Chaetomium thermophilum CTHT_0020290 (Ysc84 actin-binding domain-containing protein)

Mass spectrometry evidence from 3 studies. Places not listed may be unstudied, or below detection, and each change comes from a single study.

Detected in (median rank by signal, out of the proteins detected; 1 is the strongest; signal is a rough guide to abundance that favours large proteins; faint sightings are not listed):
cultured cells	#560 of 5000 (1 study)
mycelium	#950 of 3700 (1 study)

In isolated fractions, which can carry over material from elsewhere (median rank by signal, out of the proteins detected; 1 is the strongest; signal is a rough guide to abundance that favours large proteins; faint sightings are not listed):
cultured cells, high-molecular-weight SEC fractions	#230 of 3000 (1 study)